**TCDM_01223 (Eukaryotic translation initiation factor 3 subunit L) in Trypanosoma cruzi**

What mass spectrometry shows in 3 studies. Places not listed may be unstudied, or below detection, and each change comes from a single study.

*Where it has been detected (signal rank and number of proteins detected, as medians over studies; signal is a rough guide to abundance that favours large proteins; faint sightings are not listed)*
- cultured cells | no. 620 of 3200 (3 studies, 410 to 640)
- cultured cells | no. 680 of 1900 (1 study)
- cultured cells (Trypanosoma cruzi with Rattus norvegicus) | no. 1200 of 3100 (1 study)

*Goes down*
- metacyclic trypomastigotes vs epimastigotes, in Trypanosoma cruzi Sylvio X10 metacyclic trypomastigotes purified from culture vs Trypanosoma cruzi Sylvio X10 epimastigotes from axenic culture: 2.1× (n=4)
- amastigotes vs epimastigotes, in Trypanosoma cruzi Sylvio X10 amastigotes purified from infected H9-C2 cardiomyocyte cultures vs Trypanosoma cruzi Sylvio X10 epimastigotes from axenic culture: 3.2× (n=4)
- cell-derived trypomastigotes vs epimastigotes, in Trypanosoma cruzi Sylvio X10 cell culture-derived trypomastigotes from infected H9-C2 cardiomyocyte cultures vs Trypanosoma cruzi Sylvio X10 epimastigotes from axenic culture: 1.5× (n=4)